# PF3D7_1000100, Erythrocyte membrane protein 1, PfEMP1 in Plasmodium falciparum

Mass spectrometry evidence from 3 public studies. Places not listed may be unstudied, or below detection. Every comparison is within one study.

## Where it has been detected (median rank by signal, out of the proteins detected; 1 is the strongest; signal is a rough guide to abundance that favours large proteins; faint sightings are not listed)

stage V gametocytes | rank 870 of 2300 (1 study)
asexual blood stage (Plasmodium falciparum with Homo sapiens) | rank 1800 of 5900 (1 study)

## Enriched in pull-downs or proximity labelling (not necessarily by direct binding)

rapalog-induced miniTurbo recruitment to PfVAP vs no rapalog [streptavidin pull-downs from Plasmodium falciparum 3D7 blood-stage parasites expressing 2xFKBP-PfVAP and FRB-miniTurbo]: 7.2x (n=3)